**Metabolites identified in stool of exclusively breastfed human infants**

Stool was collected from the diapers of exclusively breastfed infants aged one to three months, whose mothers were in a vitamin D supplementation trial and had either sufficient or deficient serum vitamin D. Fecal material was homogenized with beads in cold methanol and water, then profiled by untargeted liquid chromatography–tandem mass spectrometry, with compounds named by library matching. The infant gut at this age is typically dominated by milk-oligosaccharide-using bacteria such as bifidobacteria.

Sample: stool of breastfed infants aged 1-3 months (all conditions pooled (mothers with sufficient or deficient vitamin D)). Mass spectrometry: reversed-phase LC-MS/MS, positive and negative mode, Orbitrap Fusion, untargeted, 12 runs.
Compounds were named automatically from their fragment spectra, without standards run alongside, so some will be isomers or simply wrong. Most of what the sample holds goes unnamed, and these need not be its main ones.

N-Acetylglutamic acid: seen in 9 of 12 runs; Pantothenic acid: seen in 8 of 12 runs; Aspartic acid: seen in 7 of 12 runs; Histidine: seen in 7 of 12 runs; 3-Phenyllactic acid: seen in 6 of 12 runs; Azelaic acid: seen in 6 of 12 runs; Glutamic acid: seen in 6 of 12 runs; Cholic acid: seen in 5 of 12 runs; Indolelactic acid: seen in 5 of 12 runs; Methionine sulfoxide: seen in 5 of 12 runs; N-Acetylphenylalanine: seen in 5 of 12 runs; Uric acid: seen in 5 of 12 runs; Citrulline: seen in 4 of 12 runs; Methionine: seen in 4 of 12 runs; N,N'-Diacetylcadaverine: seen in 4 of 12 runs; N-Acetyltryptophan: seen in 4 of 12 runs; Taurine: seen in 4 of 12 runs; 2-Isopropylmalic acid: seen in 3 of 12 runs; 3a-7,12-Diketo-cholanic acid: seen in 3 of 12 runs; Arginine: seen in 3 of 12 runs; N-Acetylhistamine: seen in 3 of 12 runs; N-Acetylmethionine: seen in 3 of 12 runs; N-Acetylputrescine: seen in 3 of 12 runs; Serine: seen in 3 of 12 runs; 2-Keto-3-deoxygluconic acid: seen in 2 of 12 runs; 5'-Methylthioadenosine: seen in 2 of 12 runs; Aspartylglucosamine: seen in 2 of 12 runs; Choline: seen in 2 of 12 runs; Citric acid: seen in 2 of 12 runs.
gamma-Glutamylmethionine: seen in 2 of 12 runs; Histamine: seen in 2 of 12 runs; N,N'-Diacetylputrescine: seen in 2 of 12 runs; N-Acetylhistidine: seen in 2 of 12 runs; N-Acetylmuramic acid: seen in 2 of 12 runs; N1-Acetylspermidine: seen in 2 of 12 runs; Phenylacetylglutamine: seen in 2 of 12 runs; Riboflavin: seen in 2 of 12 runs; Thymine: seen in 2 of 12 runs; Tyrosine: seen in 2 of 12 runs; Tyrosyl-proline: seen in 2 of 12 runs; Valylproline: seen in 2 of 12 runs.

Several compounds are typical products of gut bacteria, including 3-phenyllactic and indolelactic acids, which bifidobacteria make from aromatic amino acids, and N-acetylmuramic acid from bacterial cell walls. Bile acids (cholic acid and a diketo-cholanic acid) and acetylated polyamines such as N-acetylputrescine and N1-acetylspermidine also appear. The 12 replicates come from stool of only 6 infants, so they are not independent samples.